Phkg2 Phosphorylase b kinase gamma catalytic chain, liver/testis isoform, Rattus norvegicus

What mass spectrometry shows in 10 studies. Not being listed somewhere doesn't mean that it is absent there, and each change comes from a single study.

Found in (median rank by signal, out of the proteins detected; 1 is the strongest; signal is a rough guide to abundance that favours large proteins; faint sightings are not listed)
  spinal cord — #2000 of 6700 (2 studies, 1100 to 2900)
  liver — #2400 of 4300 (4 studies, 2200 to 2800)
  neurointermediate lobe of pituitary — #3200 of 7400 (2 studies, 2500 to 3900)
  cerebellar white matter — #3300 of 4900 (1 study)
  kidney — #5100 of 7600 (2 studies, 4800 to 5500)